## arpc2, Arp2/3 complex 34 kDa subunit, Xenopus tropicalis

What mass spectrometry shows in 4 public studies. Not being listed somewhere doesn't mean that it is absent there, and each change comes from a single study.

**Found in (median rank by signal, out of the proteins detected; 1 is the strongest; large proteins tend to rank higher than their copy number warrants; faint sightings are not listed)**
stratum corneum: rank 100 of 290 (1 study)
toe tip: rank 320 of 2300 (1 study)
toe tip with claw: rank 430 of 2100 (1 study)
back skin: rank 540 of 2100 (1 study)
embryo: rank 690 of 1900 (1 study)

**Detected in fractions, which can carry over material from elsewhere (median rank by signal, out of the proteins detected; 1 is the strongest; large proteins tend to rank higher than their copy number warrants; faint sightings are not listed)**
skin, stratum corneum: rank 250 of 1200 (1 study)

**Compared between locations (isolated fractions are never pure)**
clawless outer toe tips vs back skin — Xenopus tropicalis — 1.8x higher (n=3)